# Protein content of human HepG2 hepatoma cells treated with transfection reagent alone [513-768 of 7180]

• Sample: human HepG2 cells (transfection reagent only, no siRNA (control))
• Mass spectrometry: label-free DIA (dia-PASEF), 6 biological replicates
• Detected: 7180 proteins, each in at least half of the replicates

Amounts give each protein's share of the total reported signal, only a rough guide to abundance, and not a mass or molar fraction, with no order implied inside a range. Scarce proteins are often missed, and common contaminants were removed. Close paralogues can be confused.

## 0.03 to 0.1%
symbol	accession	protein name
ABAT	P80404	4-aminobutyrate aminotransferase, mitochondrial
ABCF1	Q8NE71	ATP-binding cassette sub-family F member 1
ACO2	Q99798	Aconitate hydratase, mitochondrial
ACSL3	O95573	Fatty acid CoA ligase Acsl3
ACTG2	P63267	Actin, gamma-enteric smooth muscle
AIMP1	Q12904	Aminoacyl tRNA synthase complex-interacting multifunctional protein 1
ALDH7A1	P49419	Alpha-aminoadipic semialdehyde dehydrogenase
ANP32A	P39687	Acidic leucine-rich nuclear phosphoprotein 32 family member A
ANXA4	P09525	Annexin A4
ANXA6	P08133	Annexin A6
API5	Q9BZZ5	Apoptosis inhibitor 5
APOE	P02649	Apolipoprotein E
ASGR1	P07306	Asialoglycoprotein receptor 1
ATP5F1D	P30049	ATP synthase F(1) complex subunit delta, mitochondrial
ATP5ME	P56385	ATP synthase F(0) complex subunit e, mitochondrial
ATP5MG	O75964	ATP synthase F(0) complex subunit g, mitochondrial
ATP5PF	P18859	ATP synthase peripheral stalk subunit F6, mitochondrial
BTF3	P20290	Transcription factor BTF3
CAPZA1	P52907	F-actin-capping protein subunit alpha-1
CBX3	Q13185	Chromobox protein homolog 3
CCDC86	Q9H6F5	Coiled-coil domain-containing protein 86
CDC42	P60953	Cell division control protein 42 homolog
CDK12	Q9NYV4	Cyclin-dependent kinase 12
CELF1	Q92879	CUGBP Elav-like family member 1
CLTA	P09496	Clathrin light chain A
CNN3	Q15417	Calponin-3
COPA	P53621	Coatomer subunit alpha
COPB2	P35606	Coatomer subunit beta'
COPG1	Q9Y678	Coatomer subunit gamma-1
CPNE1	Q99829	Copine-1
CPSF7	Q8N684	Cleavage and polyadenylation specificity factor subunit 7
CPVL	Q9H3G5	Probable serine carboxypeptidase CPVL
CST3	P01034	Cystatin-C
CTTN	Q14247	Src substrate cortactin
CYB5R3	P00387	NADH-cytochrome b5 reductase 3
CYCS	P99999	Cytochrome c
DAD1	P61803	Dolichyl-diphosphooligosaccharide--protein glycosyltransferase subunit DAD1
DDAH1	O94760	N(G),N(G)-dimethylarginine dimethylaminohydrolase 1
DDX1	Q92499	ATP-dependent RNA helicase DDX1
DDX18	Q9NVP1	ATP-dependent RNA helicase DDX18
DECR1	Q16698	2,4-dienoyl-CoA reductase [(3E)-enoyl-CoA-producing], mitochondrial
DEK	P35659	Protein DEK
DHCR24	Q15392	Delta(24)-sterol reductase
DHX15	O43143	ATP-dependent RNA helicase DHX15
DLD	P09622	Dihydrolipoyl dehydrogenase, mitochondrial
DPYSL2	Q16555	Dihydropyrimidinase-related protein 2
ECHS1	P30084	Enoyl-CoA hydratase, mitochondrial
ECI1	P42126	Enoyl-CoA delta isomerase 1, mitochondrial
EGFR	P00533	Epidermal growth factor receptor
EIF1AX	P47813	Eukaryotic translation initiation factor 1A, X-chromosomal
EIF2S3	P41091	Eukaryotic translation initiation factor 2 subunit 3
EIF3A	Q14152	Eukaryotic translation initiation factor 3 subunit A
EIF3B	P55884	Eukaryotic translation initiation factor 3 subunit B
EIF3E	P60228	Eukaryotic translation initiation factor 3 subunit E
EIF4G1	Q04637	Eukaryotic translation initiation factor 4 gamma 1
EPHX1	P07099	Epoxide hydrolase 1
EPRS1	P07814	Bifunctional glutamate/proline--tRNA ligase
ESD	P10768	S-formylglutathione hydrolase
FBL	P22087	rRNA 2'-O-methyltransferase fibrillarin
FDFT1	P37268	Squalene synthase
FKBP2	P26885	Peptidyl-prolyl cis-trans isomerase FKBP2
FKBP4	Q02790	Peptidyl-prolyl cis-trans isomerase FKBP4
FTL	P02792	Ferritin light chain
GAR1	Q9NY12	H/ACA ribonucleoprotein complex subunit 1
GNB2	P62879	Guanine nucleotide-binding protein G(I)/G(S)/G(T) subunit beta-2
GNL3	Q9BVP2	Guanine nucleotide-binding protein-like 3
GORASP2	Q9H8Y8	Golgi reassembly-stacking protein 2
GTF2I	P78347	General transcription factor II-I
GTPBP4	Q9BZE4	GTP-binding protein 4
HACD3	Q9P035	Very-long-chain (3R)-3-hydroxyacyl-CoA dehydratase 3
HADH	Q16836	Hydroxyacyl-coenzyme A dehydrogenase, mitochondrial
HMGA2	P52926	High mobility group protein HMGI-C
HMGCS1	Q01581	Hydroxymethylglutaryl-CoA synthase, cytoplasmic
HSPA4	P34932	Heat shock 70 kDa protein 4
HSPH1	Q92598	Heat shock protein 105 kDa
IGF2BP2	Q9Y6M1	Insulin-like growth factor 2 mRNA-binding protein 2
IMPDH2	P12268	Inosine-5'-monophosphate dehydrogenase 2
ITGB1	P05556	Integrin beta-1
KPNA2	P52292	Importin subunit alpha-1
LAP3	P28838	Cytosol aminopeptidase
MAN1A1	P33908	Mannosyl-oligosaccharide 1,2-alpha-mannosidase IA
MAPRE1	Q15691	Microtubule-associated protein RP/EB family member 1
MOGS	Q13724	Mannosyl-oligosaccharide glucosidase
NDUFS1	P28331	NADH-ubiquinone oxidoreductase 75 kDa subunit, mitochondrial
NOP56	O00567	Nucleolar protein 56
PDHA1	P08559	Pyruvate dehydrogenase E1 component subunit alpha, somatic form, mitochondrial
PDXDC1	Q6P996	Pyridoxal-dependent decarboxylase domain-containing protein 1
PLIN3	O60664	Perilipin-3
PPIL1	Q9Y3C6	Peptidyl-prolyl cis-trans isomerase-like 1
PPM1G	O15355	Protein phosphatase 1G
PRDX4	Q13162	Peroxiredoxin-4
PREB	Q9HCU5	Guanine nucleotide-exchange factor SEC12
PRMT5	O14744	Protein arginine N-methyltransferase 5
PSMA2	P25787	Proteasome subunit alpha type-2
PSMA3	P25788	Proteasome subunit alpha type-3
PSMA5	P28066	Proteasome subunit alpha type-5
PSMB5	P28074	Proteasome subunit beta type-5
PSMB6	P28072	Proteasome subunit beta type-6
PSMC2	P35998	26S proteasome regulatory subunit 7
PSMD11	O00231	26S proteasome non-ATPase regulatory subunit 11
PSMD3	O43242	26S proteasome non-ATPase regulatory subunit 3
PSPC1	Q8WXF1	Paraspeckle component 1
RBM4	Q9BWF3	RNA-binding protein 4
RBM8A	Q9Y5S9	RNA-binding protein 8A
RCC2	Q9P258	Protein RCC2
ROBO1	Q9Y6N7	Roundabout homolog 1
RPS21	P63220	Small ribosomal subunit protein eS21
RPS6KA3	P51812	Ribosomal protein S6 kinase alpha-3
RTCB	Q9Y3I0	RNA-splicing ligase RtcB homolog
RUVBL1	Q9Y265	RuvB-like 1
RUVBL2	Q9Y230	RuvB-like 2
SAFB	Q15424	Scaffold attachment factor B1
SARNP	P82979	SAP domain-containing ribonucleoprotein
SDC2	P34741	Syndecan-2
SDHA	P31040	Succinate dehydrogenase [ubiquinone] flavoprotein subunit, mitochondrial
SF3B1	O75533	Splicing factor 3B subunit 1
SF3B3	Q15393	Splicing factor 3B subunit 3
SLC1A5	Q15758	Neutral amino acid transporter B(0)
SLC25A13	Q9UJS0	Electrogenic aspartate/glutamate antiporter SLC25A13, mitochondrial
SLC2A3	P11169	Solute carrier family 2, facilitated glucose transporter member 3
SMARCA1	P28370	SWI/SNF-related matrix-associated actin-dependent regulator of chromatin subfamily A member 1
SNRNP70	P08621	U1 small nuclear ribonucleoprotein 70 kDa
SNTB1	Q13884	Beta-1-syntrophin
SORD	Q00796	Sorbitol dehydrogenase
SRP14	P37108	Signal recognition particle 14 kDa protein
SSRP1	Q08945	FACT complex subunit SSRP1
SYNE1	Q8NF91	Nesprin-1
TARDBP	Q13148	TAR DNA-binding protein 43
TFRC	P02786	Transferrin receptor protein 1
THRAP3	Q9Y2W1	Thyroid hormone receptor-associated protein 3
TMA7	Q9Y2S6	Translation machinery-associated protein 7
TOMM40	O96008	Mitochondrial import receptor subunit TOM40 homolog
TPD52L2	O43399	Tumor protein D54
TRAP1	Q12931	Heat shock protein 75 kDa, mitochondrial
TXNDC12	O95881	Thioredoxin domain-containing protein 12
UBE2N	P61088	Ubiquitin-conjugating enzyme E2 N
UQCRC2	P22695	Cytochrome b-c1 complex subunit 2, mitochondrial
VAPA	Q9P0L0	Vesicle-associated membrane protein-associated protein A
VARS1	P26640	Valine--tRNA ligase
VDAC3	Q9Y277	Non-selective voltage-gated ion channel VDAC3
XRN2	Q9H0D6	5'-3' exoribonuclease 2
YWHAQ	P27348	14-3-3 protein theta

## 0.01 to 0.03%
gene	accession	name
AARS1	P49588	Alanine--tRNA ligase, cytoplasmic
ACIN1	Q9UKV3	Apoptotic chromatin condensation inducer in the nucleus
ACP1	P24666	Low molecular weight phosphotyrosine protein phosphatase
ACSF2	Q96CM8	Medium-chain acyl-CoA ligase ACSF2, mitochondrial
AKR1A1	P14550	Aldo-keto reductase family 1 member A1
ARL6IP1	Q15041	ADP-ribosylation factor-like protein 6-interacting protein 1
ATAD3A	Q9NVI7	ATPase family AAA domain-containing protein 3A
ATXN2L	Q8WWM7	Ataxin-2-like protein
BCAM	P50895	Basal cell adhesion molecule
BOLA2	Q9H3K6	BolA-like protein 2
CARHSP1	Q9Y2V2	Calcium-regulated heat-stable protein 1
CDC5L	Q99459	Cell division cycle 5-like protein
COPB1	P53618	Coatomer subunit beta
CTNND1	O60716	Catenin delta-1
CYP51A1	Q16850	Lanosterol 14-alpha demethylase
DDB1	Q16531	DNA damage-binding protein 1
DLAT	P10515	Dihydrolipoyllysine-residue acetyltransferase component of pyruvate dehydrogenase complex, mitochondrial
DNAJA2	O60884	DnaJ homolog subfamily A member 2
DNAJC19	Q96DA6	Mitochondrial import inner membrane translocase subunit TIM14
DSP	P15924	Desmoplakin
EIF2S1	P05198	Eukaryotic translation initiation factor 2 subunit 1
EIF3H	O15372	Eukaryotic translation initiation factor 3 subunit H
EIF3I	Q13347	Eukaryotic translation initiation factor 3 subunit I
EPB41L2	O43491	Band 4.1-like protein 2
ETF1	P62495	Eukaryotic peptide chain release factor subunit 1
F11R	Q9Y624	Junctional adhesion molecule A
FDPS	P14324	Farnesyl pyrophosphate synthase
FEN1	P39748	Flap endonuclease 1
G6PD	P11413	Glucose-6-phosphate 1-dehydrogenase
GALM	Q96C23	Galactose mutarotase
GART	P22102	Trifunctional purine biosynthetic protein adenosine-3
GLO1	Q04760	Lactoylglutathione lyase
GLRX3	O76003	Glutaredoxin-3
GPT2	Q8TD30	Alanine aminotransferase 2
H1-10	Q92522	Histone H1.10
HM13	Q8TCT9	Signal peptide peptidase
HMGB3	O15347	High mobility group protein B3
HMGN2	P05204	Non-histone chromosomal protein HMG-17
HNMT	P50135	Histamine N-methyltransferase
HNRNPA0	Q13151	Heterogeneous nuclear ribonucleoprotein A0
HP1BP3	Q5SSJ5	Heterochromatin protein 1-binding protein 3
HSD17B10	Q99714	3-hydroxyacyl-CoA dehydrogenase type-2
IARS1	P41252	Isoleucine--tRNA ligase, cytoplasmic
IDH3A	P50213	Isocitrate dehydrogenase [NAD] subunit alpha, mitochondrial
IMMT	Q16891	MICOS complex subunit MIC60
JPT2	Q9H910	Jupiter microtubule associated homolog 2
KIF5B	P33176	Kinesin-1 heavy chain
LAMP2	P13473	Lysosome-associated membrane glycoprotein 2
LBR	Q14739	Delta(14)-sterol reductase LBR
LMAN2	Q12907	Vesicular integral-membrane protein VIP36
MAP4	P27816	Microtubule-associated protein 4
MCCC2	Q9HCC0	Methylcrotonoyl-CoA carboxylase beta chain, mitochondrial
MCM5	P33992	DNA replication licensing factor MCM5
MLEC	Q14165	Malectin
MYBBP1A	Q9BQG0	Myb-binding protein 1A
MYH10	P35580	Myosin-10
MYL12B	O14950	Myosin regulatory light chain 12B
MYO1B	O43795	Unconventional myosin-Ib
MYO6	Q9UM54	Unconventional myosin-VI
NARS1	O43776	Asparagine--tRNA ligase, cytoplasmic
NDUFA10	O95299	NADH dehydrogenase [ubiquinone] 1 alpha subcomplex subunit 10, mitochondrial
NDUFB3	O43676	NADH dehydrogenase [ubiquinone] 1 beta subcomplex subunit 3
NDUFV2	P19404	NADH dehydrogenase [ubiquinone] flavoprotein 2, mitochondrial
NOP58	Q9Y2X3	Nucleolar protein 58
NPEPPS	P55786	Puromycin-sensitive aminopeptidase
NSFL1C	Q9UNZ2	NSFL1 cofactor p47
NUTF2	P61970	Nuclear transport factor 2
OAT	P04181	Ornithine aminotransferase, mitochondrial
PCBD1	P61457	Pterin-4-alpha-carbinolamine dehydratase
PCMT1	P22061	Protein-L-isoaspartate(D-aspartate) O-methyltransferase
PDCD11	Q14690	Protein RRP5 homolog
PMM2	O15305	Phosphomannomutase 2
PNPT1	Q8TCS8	Polyribonucleotide nucleotidyltransferase 1, mitochondrial
PON2	Q15165	Serum paraoxonase/arylesterase 2
PPP2R1A	P30153	Serine/threonine-protein phosphatase 2A 65 kDa regulatory subunit A alpha isoform
PRMT1	Q99873	Protein arginine N-methyltransferase 1
PSMD7	P51665	26S proteasome non-ATPase regulatory subunit 7
PYGB	P11216	Glycogen phosphorylase, brain form
REEP5	Q00765	Receptor expression-enhancing protein 5
RPLP1	P05386	Large ribosomal subunit protein P1
RRS1	Q15050	Ribosome biogenesis regulatory protein homolog
SCARB1	Q8WTV0	Scavenger receptor class B member 1
SCCPDH	Q8NBX0	Saccharopine dehydrogenase-like oxidoreductase
SCD	O00767	Stearoyl-CoA desaturase
SEC22B	O75396	Vesicle-trafficking protein SEC22b
SEC31A	O94979	Protein transport protein Sec31A
SEC61G	P60059	Protein transport protein Sec61 subunit gamma
SEPTIN9	Q9UHD8	Septin-9
SERPINH1	P50454	Serpin H1
SF3A1	Q15459	Splicing factor 3A subunit 1
SLC16A3	O15427	Monocarboxylate transporter 4
SNRNP200	O75643	U5 small nuclear ribonucleoprotein 200 kDa helicase
SPCS2	Q15005	Signal peptidase complex subunit 2
SQSTM1	Q13501	Sequestosome-1
SRM	P19623	Spermidine synthase
SRP68	Q9UHB9	Signal recognition particle subunit SRP68
SRP9	P49458	Signal recognition particle 9 kDa protein
SRRM2	Q9UQ35	Serine/arginine repetitive matrix protein 2
SRSF9	Q13242	Serine/arginine-rich splicing factor 9
SSR4	P51571	Translocon-associated protein subunit delta
STAU1	O95793	Double-stranded RNA-binding protein Staufen homolog 1
SUCLG1	P53597	Succinate--CoA ligase [ADP/GDP-forming] subunit alpha, mitochondrial
SULT2A1	Q06520	Sulfotransferase 2A1
SUPT16H	Q9Y5B9	FACT complex subunit SPT16
TCEA1	P23193	Transcription elongation factor A protein 1
TMCO1	Q9UM00	Calcium load-activated calcium channel
TOMM20	Q15388	Mitochondrial import receptor subunit TOM20 homolog
TOP2A	P11388	DNA topoisomerase 2-alpha
TPT1	P13693	Translationally-controlled tumor protein
TUBA4A	P68366	Tubulin alpha-4A chain
TXNDC17	Q9BRA2	Thioredoxin domain-containing protein 17
UBE2L3	P68036	Ubiquitin-conjugating enzyme E2 L3
UQCRFS1	P47985	Cytochrome b-c1 complex subunit Rieske, mitochondrial
VPS26A	O75436	Vacuolar protein sorting-associated protein 26A